## A8K8D9 Glucose-6-phosphate 1-dehydrogenase, Homo sapiens

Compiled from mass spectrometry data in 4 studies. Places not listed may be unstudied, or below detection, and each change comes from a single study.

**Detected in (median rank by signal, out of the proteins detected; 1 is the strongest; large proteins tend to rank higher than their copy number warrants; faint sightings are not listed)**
* gingival fibroblasts (Homo sapiens with Human alphaherpesvirus 1); rank 300 of 5200 (1 study)
* T2 cells; rank 430 of 4700 (1 study)
* liver microtissues; rank 410 of 1300 (1 study)
* coronary artery smooth muscle cells; rank 1000 of 4000 (1 study)